Title: rpl32, 60S ribosomal protein L32 in Danio rerio

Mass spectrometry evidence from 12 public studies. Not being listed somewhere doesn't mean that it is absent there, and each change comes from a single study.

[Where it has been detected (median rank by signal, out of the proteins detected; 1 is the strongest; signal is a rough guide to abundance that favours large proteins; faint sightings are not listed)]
  larval trunk — rank 140 of 5700 (1 study)
  liver — rank 270 of 3000 (2 studies, 190 to 360)
  endothelial cells — rank 300 of 2000 (1 study)
  ventricle — rank 1100 of 5000 (1 study)
  telencephalon — rank 400 of 700 (1 study)
  atrium — rank 1200 of 5300 (1 study)
  PAC2 cells — rank 1300 of 6400 (1 study)
  testis — rank 560 of 1100 (1 study)
  larva — rank 620 of 1300 (1 study)
  sperm — rank 1400 of 4700 (1 study)
  embryo — rank 1100 of 2700 (2 studies, 1000 to 1200)

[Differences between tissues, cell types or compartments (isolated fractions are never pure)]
  lens of adult wild-type AB zebrafish; lens nucleus vs lens cortex: 1.8x lower (n=3)